# ALDOC – Fructose-bisphosphate aldolase, Felis catus

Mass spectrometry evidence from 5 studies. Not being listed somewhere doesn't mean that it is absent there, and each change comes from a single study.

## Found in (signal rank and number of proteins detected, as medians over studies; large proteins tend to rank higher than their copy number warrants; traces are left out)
* brain  #61 of 1300 (1 study)
* skeletal muscle  #220 of 2100 (1 study)
* oocytes  #790 of 3200 (1 study)
* renal cortex  #930 of 2600 (1 study)
* connective tissue  #860 of 1800 (1 study)
* blood serum  #910 of 1600 (1 study)
* renal medulla  #1400 of 2400 (1 study)